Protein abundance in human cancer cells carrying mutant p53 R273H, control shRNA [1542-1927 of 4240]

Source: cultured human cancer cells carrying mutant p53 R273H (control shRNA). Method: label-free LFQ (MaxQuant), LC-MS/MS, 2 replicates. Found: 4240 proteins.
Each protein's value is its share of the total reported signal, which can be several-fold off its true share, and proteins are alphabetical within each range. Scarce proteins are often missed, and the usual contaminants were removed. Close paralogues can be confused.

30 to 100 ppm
Aladin (AAAS); ATP-binding cassette sub-family D member 1 (ABCD1); ATP-binding cassette sub-family D member 3 (ABCD3); Activator of basal transcription 1 (ABT1); Short/branched chain specific acyl-CoA dehydrogenase, mitochondrial (ACADSB); Acyl-coenzyme A thioesterase 1 (ACOT1); Activity-dependent neuroprotector homeobox protein (ADNP); Afadin (AFDN); AH receptor-interacting protein (AIP); A-kinase anchor protein 8-like (AKAP8L); Aldo-keto reductase family 1 member A1 (AKR1A1); Aflatoxin B1 aldehyde reductase member 2 (AKR7A2); Aldehyde dehydrogenase family 3 member A2 (ALDH3A2); 4-trimethylaminobutyraldehyde dehydrogenase (ALDH9A1); Chitobiosyldiphosphodolichol beta-mannosyltransferase (ALG1); Ankyrin repeat and LEM domain-containing protein 2 (ANKLE2); AP-1 complex subunit mu-1 (AP1M1); AP-2 complex subunit alpha-1 (AP2A1); Amyloid beta precursor like protein 2 (APLP2); ADP-ribosylation factor GTPase-activating protein 1 (ARFGAP1); Actin-related protein 2/3 complex subunit 1A (ARPC1A); Actin-related protein 2/3 complex subunit 5 (ARPC5); Asparagine synthetase [glutamine-hydrolyzing] (ASNS); Outer mitochondrial transmembrane helix translocase (ATAD1); Calcium-transporting ATPase type 2C member 1 (ATP2C1); ATP synthase F(0) complex subunit f, mitochondrial (ATP5MF); ATP synthase F(0) complex subunit g, mitochondrial (ATP5MG); V-type proton ATPase subunit S1 (ATP6AP1).
V-type proton ATPase 116 kDa subunit a 1 (ATP6V0A1); V-type proton ATPase subunit G 1 (ATP6V1G1); Lipid droplet-regulating VLDL assembly factor AUP1 (AUP1); B-cell receptor-associated protein 29 (BCAP29); Mitochondrial chaperone BCS1 (BCS1L); Protein bicaudal D homolog 2 (BICD2); Biliverdin reductase A (BLVRA); BolA-like protein 2 (BOLA2); Coiled-coil domain-containing protein 86 (CCDC86); CCN family member 1 (CCN1); CD2 antigen cytoplasmic tail-binding protein 2 (CD2BP2); CD63 antigen (CD63); Pre-mRNA-processing factor 17 (CDC40); CDK5 regulatory subunit-associated protein 3 (CDK5RAP3); CDKN2A-interacting protein (CDKN2AIP); MICOS complex subunit MIC25 (CHCHD6); Chromodomain-helicase-DNA-binding protein 1 (CHD1); Choline dehydrogenase, mitochondrial (CHDH); Chitinase domain-containing protein 1 (CHID1); Charged multivesicular body protein 5 (CHMP5); Creatine kinase B-type (CKB); Clathrin light chain B (CLTB); 2',3'-cyclic-nucleotide 3'-phosphodiesterase (CNP); Cytochrome c oxidase assembly factor 7 (COA7); Collagen alpha-6(VI) chain (COL6A6); COP9 signalosome complex subunit 5 (COPS5); COP9 signalosome complex subunit 6 (COPS6); Heme A synthase COX15 (COX15).
Cytochrome c oxidase assembly protein COX20, mitochondrial (COX20); Cytochrome c oxidase subunit 7A2, mitochondrial (COX7A2); Carboxypeptidase D (CPD); Oxygen-dependent coproporphyrinogen-III oxidase, mitochondrial (CPOX); Cleavage and polyadenylation specificity factor subunit 2 (CPSF2); Cleavage and polyadenylation specificity factor subunit 3 (CPSF3); Cleavage and polyadenylation specificity factor subunit 7 (CPSF7); Cleavage stimulation factor subunit 1 (CSTF1); Transcriptional repressor CTCF (CTCF); Dipeptidyl peptidase 1 (CTSC); Spliceosome-associated protein CWC15 homolog (CWC15); CWF19-like protein 1 (CWF19L1); NADH-cytochrome b5 reductase 1 (CYB5R1); CYFIP-related Rac1 interactor B (CYRIB); Dolichyl-diphosphooligosaccharide--protein glycosyltransferase subunit DAD1 (DAD1); dCTP pyrophosphatase 1 (DCTPP1); N(G),N(G)-dimethylarginine dimethylaminohydrolase 1 (DDAH1); DDRGK domain-containing protein 1 (DDRGK1); D-dopachrome decarboxylase (DDT/DDTL); Probable ATP-dependent RNA helicase DDX52 (DDX52); Pre-mRNA-splicing factor ATP-dependent RNA helicase DHX16 (DHX16); Probable ATP-dependent RNA helicase DHX37 (DHX37); Protein diaphanous homolog 1 (DIAPH1); Dimethyladenosine transferase (DIMT1); DnaJ homolog subfamily C member 5 (DNAJC5); DnaJ homolog subfamily C member 7 (DNAJC7); Protein C-mannosyl-transferase DPY19L1 (DPY19L1); Cytoplasmic dynein 1 intermediate chain 2 (DYNC1I2).
Ethylmalonyl-CoA decarboxylase (ECHDC1); Eukaryotic translation elongation factor 1 epsilon-1 (EEF1E1); Endonuclease/exonuclease/phosphatase family domain-containing protein 1 (EEPD1); Eukaryotic translation initiation factor 4E (EIF4E); Endoplasmic reticulum membrane protein complex subunit 7 (EMC7); Protein enabled homolog (ENAH); Endoplasmic reticulum aminopeptidase 1 (ERAP1); ELKS/Rab6-interacting/CAST family member 1 (ERC1); Endoplasmic reticulum-Golgi intermediate compartment protein 1 (ERGIC1); Exosome complex component RRP42 (EXOSC7); Protein FAM3C (FAM3C); FAST kinase domain-containing protein 2, mitochondrial (FASTKD2); Protocadherin Fat 1 (FAT1); NADPH:adrenodoxin oxidoreductase, mitochondrial (FDXR); Peptidyl-prolyl cis-trans isomerase FKBP3 (FKBP3); Protein flightless-1 homolog (FLII); Flotillin-2 (FLOT2); Fragile X messenger ribonucleoprotein 1 (FMR1); Forkhead box protein K1 (FOXK1); H/ACA ribonucleoprotein complex subunit 1 (GAR1); Transcriptional repressor p66-beta (GATAD2B); Golgi-specific brefeldin A-resistance guanine nucleotide exchange factor 1 (GBF1); Gamma-glutamyl hydrolase (GGH); GRB10-interacting GYF protein 2 (GIGYF2); PDZ domain-containing protein GIPC1 (GIPC1); Alpha-galactosidase A (GLA); Glyoxalase domain-containing protein 4 (GLOD4); Guanine nucleotide-binding protein G(i) subunit alpha-3 (GNAI3).
Guanine nucleotide-binding protein G(I)/G(S)/G(O) subunit gamma-5 (GNG5); Nucleolar GTP-binding protein 2 (GNL2); Golgin subfamily A member 2 (GOLGA2); Golgi-associated PDZ and coiled-coil motif-containing protein (GOPC); COP9 signalosome complex subunit 1 (GPS1); Growth factor receptor-bound protein 2 (GRB2); Progranulin (GRN); Glutathione synthetase (GSS); General transcription factor IIF subunit 1 (GTF2F1); General transcription factor 3C polypeptide 1 (GTF3C1); Glycogenin-1 (GYG1); Histone H1.10 (H1-10); Very-long-chain (3R)-3-hydroxyacyl-CoA dehydratase 2 (HACD2); Histidine--tRNA ligase, cytoplasmic (HARS1); Hepatocyte growth factor-regulated tyrosine kinase substrate (HGS); Adenosine 5'-monophosphoramidase HINT2 (HINT2); HLA class I histocompatibility antigen, C alpha chain (HLA-C); Hydroxymethylglutaryl-CoA lyase, mitochondrial (HMGCL); High mobility group nucleosome-binding domain-containing protein 4 (HMGN4); Heme oxygenase 1 (HMOX1); Heterogeneous nuclear ribonucleoprotein L-like (HNRNPLL); Estradiol 17-beta-dehydrogenase 11 (HSD17B11); Hydroxysteroid dehydrogenase-like protein 2 (HSDL2); Putative heat shock protein HSP 90-beta 4 (HSP90AB4P); Heat shock 70 kDa protein 4L (HSPA4L); Protein HTATIP2 (HTATIP2); Insulin-degrading enzyme (IDE); U3 small nucleolar ribonucleoprotein protein IMP4 (IMP4).
Inositol monophosphatase 1 (IMPA1); Integrator complex subunit 13 (INTS13); Integrator complex subunit 3 (INTS3); Importin-9 (IPO9); Bifunctional arginine demethylase and lysyl-hydroxylase JMJD6 (JMJD6); Kinesin-like protein KIFC1 (KIFC1); Importin subunit alpha-7 (KPNA6); Endoribonuclease LACTB2 (LACTB2); Laminin subunit beta-1 (LAMB1); Laminin subunit gamma-1 (LAMC1); Ragulator complex protein LAMTOR1 (LAMTOR1); Delta(14)-sterol reductase LBR (LBR); Inner nuclear membrane protein Man1 (LEMD3); Galectin-3 (LGALS3); Protein lin-7 homolog C (LIN7C); Lysosomal acid lipase/cholesteryl ester hydrolase (LIPA); U6 snRNA-associated Sm-like protein LSm4 (LSM4); U6 snRNA-associated Sm-like protein LSm8 (LSM8); Lanosterol synthase (LSS); Leucine zipper protein 1 (LUZP1); Acyl-protein thioesterase 2 (LYPLA2); Microtubule-associated protein 1B (MAP1B); Mitogen-activated protein kinase 1 (MAPK1); Methionine adenosyltransferase 2 subunit beta (MAT2B); Mediator of DNA damage checkpoint protein 1 (MDC1); Mitofusin-2 (MFN2); Glutathione S-transferase 3, mitochondrial (MGST3); MICOS complex subunit MIC10 (MICOS10).
Motile sperm domain-containing protein 1 (MOSPD1); Mannose-P-dolichol utilization defect 1 protein (MPDU1); 55 kDa erythrocyte membrane protein (MPP1); Methylthioribose-1-phosphate isomerase (MRI1); Large ribosomal subunit protein uL1m (MRPL1); Large ribosomal subunit protein uL11m (MRPL11); Large ribosomal subunit protein uL13m (MRPL13); Large ribosomal subunit protein bL17m (MRPL17); Large ribosomal subunit protein bL21m (MRPL21); Large ribosomal subunit protein uL22m (MRPL22); Large ribosomal subunit protein uL24m (MRPL24); Large ribosomal subunit protein bL28m (MRPL28); Large ribosomal subunit protein uL3m (MRPL3); Large ribosomal subunit protein mL38 (MRPL38); Large ribosomal subunit protein uL4m (MRPL4); Large ribosomal subunit protein mL41 (MRPL41); Large ribosomal subunit protein mL44 (MRPL44); Large ribosomal subunit protein mL46 (MRPL46); Large ribosomal subunit protein mL49 (MRPL49); Small ribosomal subunit protein uS15m (MRPS15); Small ribosomal subunit protein bS16m (MRPS16); Large ribosomal subunit protein mL66 (MRPS18A); Small ribosomal subunit protein mS23 (MRPS23); Small ribosomal subunit protein bS1m (MRPS28); Small ribosomal subunit protein mS31 (MRPS31); Metaxin-2 (MTX2); MYG1 exonuclease (MYG1); Myosin-10 (MYH10).
N-alpha-acetyltransferase 10 (NAA10); N-alpha-acetyltransferase 50 (NAA50); N-acetylneuraminate-9-phosphate synthase (NANS); NAD(P)H-hydrate epimerase (NAXE); Condensin complex subunit 1 (NCAPD2); Condensin complex subunit 3 (NCAPG); NADH dehydrogenase [ubiquinone] 1 alpha subcomplex subunit 13 (NDUFA13); NADH dehydrogenase [ubiquinone] 1 beta subcomplex subunit 4 (NDUFB4); NADH dehydrogenase [ubiquinone] 1 beta subcomplex subunit 7 (NDUFB7); NADH dehydrogenase [ubiquinone] 1 beta subcomplex subunit 9 (NDUFB9); NADH dehydrogenase [ubiquinone] 1 subunit C2 (NDUFC2/NDUFC2-KCTD14); NADH dehydrogenase [ubiquinone] iron-sulfur protein 6, mitochondrial (NDUFS6); NADH dehydrogenase [ubiquinone] iron-sulfur protein 8, mitochondrial (NDUFS8); Na(+)/H(+) exchange regulatory cofactor NHE-RF1 (NHERF1); Omega-amidase NIT2 (NIT2); Notchless protein homolog 1 (NLE1); Nucleoside diphosphate kinase 3 (NME3); Normal mucosa of esophagus-specific gene 1 protein (NMES1); Polynucleotide 5'-hydroxyl-kinase NOL9 (NOL9); Nucleolar protein 14 (NOP14); NPC intracellular cholesterol transporter 1 (NPC1); FMR1-interacting protein NUFIP2 (NUFIP2); Nuclear pore complex protein Nup107 (NUP107); Nucleoporin NUP188 (NUP188); Nucleoporin NUP35 (NUP35); Nuclear pore complex protein Nup50 (NUP50); Nuclear pore complex protein Nup88 (NUP88); Nucleoredoxin (NXN).
Oxysterol-binding protein-related protein 8 (OSBPL8); Oxysterol-binding protein-related protein 9 (OSBPL9); Succinyl-CoA:3-ketoacid coenzyme A transferase 1, mitochondrial (OXCT1); Prolyl 3-hydroxylase 2 (P3H2); Protein kinase C and casein kinase substrate in neurons protein 2 (PACSIN2); p21-activated protein kinase-interacting protein 1 (PAK1IP1); Protein PALS2 (PALS2); Bifunctional 3'-phosphoadenosine 5'-phosphosulfate synthase 1 (PAPSS1); Protein PBDC1 (PBDC1); Phosphoenolpyruvate carboxykinase [GTP], mitochondrial (PCK2); Protein disulfide-isomerase A5 (PDIA5); Pyridoxal-dependent decarboxylase domain-containing protein 1 (PDXDC1); Proline-, glutamic acid- and leucine-rich protein 1 (PELP1); Peroxisomal membrane protein PEX14 (PEX14); Profilin-2 (PFN2); Membrane-associated progesterone receptor component 2 (PGRMC2); Phosphatidylinositol transfer protein beta isoform (PITPNB); Plastin-1 (PLS1); Patatin-like phospholipase domain-containing protein 6 (PNPLA6); Protein O-glucosyltransferase 3 (POGLUT3); DNA polymerase delta catalytic subunit (POLD1); DNA-directed RNA polymerase I subunit RPA1 (POLR1A); DNA-directed RNA polymerase I subunit RPA49 (POLR1E); DNA-directed RNA polymerase I subunit RPA34 (POLR1G); DNA-directed RNA polymerases I, II, and III subunit RPABC1 (POLR2E); Serum paraoxonase/arylesterase 2 (PON2); Suppressor of SWI4 1 homolog (PPAN); Peptidyl-prolyl cis-trans isomerase D (PPID).
Peptidyl-prolyl cis-trans isomerase G (PPIG); Peptidyl-prolyl cis-trans isomerase-like 1 (PPIL1); Serine/threonine-protein phosphatase 1 regulatory subunit 10 (PPP1R10); Protein phosphatase 1 regulatory subunit 14A (PPP1R14A); Nuclear inhibitor of protein phosphatase 1 (PPP1R8); Neurabin-2 (PPP1R9B); Protein phosphatase 3 catalytic subunit alpha (PPP3CA/PPP3CB); Polyglutamine-binding protein 1 (PQBP1); Protein regulator of cytokinesis 1 (PRC1); Guanine nucleotide-exchange factor SEC12 (PREB); Protein PRRC2A (PRRC2A); 26S proteasome non-ATPase regulatory subunit 10 (PSMD10); Proteasome activator complex subunit 2 (PSME2); Paraspeckle component 1 (PSPC1); Phosphoserine phosphatase (PSPH); Tyrosine-protein phosphatase non-receptor type 11 (PTPN11); Periodic tryptophan protein 1 homolog (PWP1); Periodic tryptophan protein 2 homolog (PWP2); KH domain-containing RNA-binding protein QKI (QKI); Rab11 family-interacting protein 1 (RAB11FIP1); Ras-related protein Rab-18 (RAB18); Ras-related protein Rab-32 (RAB32); Ras-related protein Rab-8A (RAB8A); Double-strand-break repair protein rad21 homolog (RAD21); Ras-related protein Ral-A (RALA); Ras-related protein Ral-B (RALB); Ras-related protein Rap-2c (RAP2C/RAP2A); RNA-binding protein 12B (RBM12B).
RNA-binding protein 15 (RBM15); Pre-mRNA-splicing factor RBM22 (RBM22); RNA-binding protein 27 (RBM27); Retinol dehydrogenase 13 (RDH13); Replication factor C subunit 2 (RFC2); Replication factor C subunit 3 (RFC3); Replication factor C subunit 4 (RFC4); Replication factor C subunit 5 (RFC5); Mitochondrial Rho GTPase 2 (RHOT2); Ribosomal oxygenase 2 (RIOX2); Regulator of microtubule dynamics protein 1 (RMDN1); E3 ubiquitin-protein ligase BRE1B (RNF40); RNA-binding protein RO60 (RO60); Reactive oxygen species modulator 1 (ROMO1); Ribosomal protein uL30-like (RPL7L1); Ribonucleoside-diphosphate reductase large subunit (RRM1); Ribonucleoside-diphosphate reductase subunit M2 (RRM2); RNA polymerase-associated protein RTF1 homolog (RTF1); Reticulon-3 (RTN3); RUN and FYVE domain-containing protein 1 (RUFY1); Small COPII coat GTPase SAR1A (SAR1A); Serine--tRNA ligase, cytoplasmic (SARS1); Ribosome maturation protein SBDS (SBDS); Secretory carrier-associated membrane protein 1 (SCAMP1); Protein SCO1 homolog, mitochondrial (SCO1); Secernin-1 (SCRN1); N-terminal kinase-like protein (SCYL1); Signal peptidase complex catalytic subunit SEC11A (SEC11A).
Septin-11 (SEPTIN11); Serpin B6 (SERPINB6); Plasminogen activator inhibitor 1 (SERPINE1); Endophilin-B1 (SH3GLB1); Protein SHQ1 homolog (SHQ1); Shootin-1 (SHTN1); Paired amphipathic helix protein Sin3a (SIN3A); Mitochondrial glutamate carrier 1 (SLC25A22); Metal cation symporter ZIP14 (SLC39A14); Sodium bicarbonate cotransporter 3 (SLC4A7); STE20-like serine/threonine-protein kinase (SLK); Small acidic protein (SMAP); Sterol O-acyltransferase 1 (SOAT1); Signal peptidase complex subunit 1 (SPCS1); SPRY domain-containing protein 4 (SPRYD4); SRSF protein kinase 1 (SRPK1); Serine/arginine-rich splicing factor 11 (SRSF11); Translocon-associated protein subunit alpha (SSR1); Cohesin subunit SA-2 (STAG2); Signal transducing adapter molecule 2 (STAM2); Serine/threonine-protein kinase 26 (STK26); E3 ubiquitin-protein ligase CHIP (STUB1); Syntaxin-12 (STX12); Syntaxin-7 (STX7); SURP and G-patch domain-containing protein 2 (SUGP2); Inactive C-alpha-formylglycine-generating enzyme 2 (SUMF2); Transcription elongation factor SPT4 (SUPT4H1); ATP-dependent RNA helicase SUPV3L1, mitochondrial (SUPV3L1).
Switch-associated protein 70 (SWAP70); Symplekin (SYMPK); Synemin (SYNM); F-box-like/WD repeat-containing protein TBL1XR1 (TBL1XR1); V-type proton ATPase 116 kDa subunit a 3 (TCIRG1); Testin (TES); THO complex subunit 3 (THOC3); THO complex subunit 7 (THOC7); Mitochondrial import inner membrane translocase subunit Tim17-A (TIMM17A); Mitochondrial import inner membrane translocase subunit Tim21 (TIMM21); Mitochondrial import inner membrane translocase subunit Tim8 B (TIMM8B); Thymidine kinase, cytosolic (TK1); Calcium load-activated calcium channel (TMCO1); Transmembrane emp24 domain-containing protein 7 (TMED7); Voltage-gated monoatomic cation channel TMEM109 (TMEM109); Transmembrane protein 205 (TMEM205); Transmembrane protein 214 (TMEM214); Transmembrane protein 33 (TMEM33); Protein disulfide-isomerase TMX3 (TMX3); Mitochondrial import receptor subunit TOM5 homolog (TOMM5); DNA topoisomerase 2-beta (TOP2B); Torsin-4A (TOR4A); Cellular tumor antigen p53 (TP53); Tropomyosin beta chain (TPM2); Tripeptidyl-peptidase 2 (TPP2); tRNA (guanine(26)-N(2))-dimethyltransferase (TRMT1); Multifunctional methyltransferase subunit TRM112-like protein (TRMT112); tRNA (adenine(58)-N(1))-methyltransferase catalytic subunit TRMT61A (TRMT61A).
Tetratricopeptide repeat protein 1 (TTC1); Tubulin beta-6 chain (TUBB6); Thioredoxin domain-containing protein 17 (TXNDC17); NEDD8-activating enzyme E1 catalytic subunit (UBA3); Ubiquitin-conjugating enzyme E2 S (UBE2S); Ubiquitin conjugation factor E4 A (UBE4A); Ubiquilin-1 (UBQLN1); Ubiquitin carboxyl-terminal hydrolase isozyme L5 (UCHL5); E3 ubiquitin-protein ligase UHRF1 (UHRF1); Cytochrome b-c1 complex subunit 8 (UQCRQ); Utrophin (UTRN); Synaptic vesicle membrane protein VAT-1 homolog (VAT1); Vacuolar protein sorting-associated protein 26A (VPS26A); Wings apart-like protein homolog (WAPL); WD repeat and HMG-box DNA-binding protein 1 (WDHD1); WD repeat-containing protein 11 (WDR11); Methylosome protein WDR77 (WDR77); WD repeat-containing protein 82 (WDR82); Pre-mRNA-splicing factor SYF1 (XAB2); DNA repair protein XRCC1 (XRCC1); Protein archease (ZBTB8OS); Zinc finger protein-like 1 (ZFPL1).